Pseudomonas putida metF (Methylenetetrahydrofolate reductase) [Q88D51]

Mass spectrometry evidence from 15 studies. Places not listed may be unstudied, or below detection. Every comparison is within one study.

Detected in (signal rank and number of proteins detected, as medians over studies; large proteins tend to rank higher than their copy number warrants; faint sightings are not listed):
- cultured cells: no. 440 of 2000 (15 studies, middle half 290 to 660)

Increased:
- Pseudomonas putida KT2440 CRISPRi strains engineered for isoprenol production; CRISPRi PP_0368+PP_0751+PP_4189 vs control strain: 1.7x (n=3)
- Pseudomonas putida KT2440 CRISPRi strains engineered for isoprenol production; CRISPRi PP_0814+PP_0815+PP_1506 vs control strain: 1.5x (n=3)

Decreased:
- engineered Pseudomonas putida KT2440 strain 2162 cells; gacA deletion vs parent strain: 1.9x (n=4)
- Pseudomonas putida KT2440 strain HGL0640 cultured in M9 glucose medium; isoprenol vs no isoprenol: 1.9x (n=3)
- cells of engineered Pseudomonas putida KT2440 strains; evolved strain LSM1 vs parental strain JE3692, both in glucose minimal medium: 3.2x (n=4)
- cells of engineered Pseudomonas putida KT2440 strains; evolved strain LSM1 vs parental strain JE3692, both in high sugar mixture medium: 2.1x (n=4)
- rhamnolipid-producing Pseudomonas putida JAG1 (KT2440 derivative) cells grown in M9 mineral medium; acetate vs glucose as sole carbon source: 1.5x (n=5)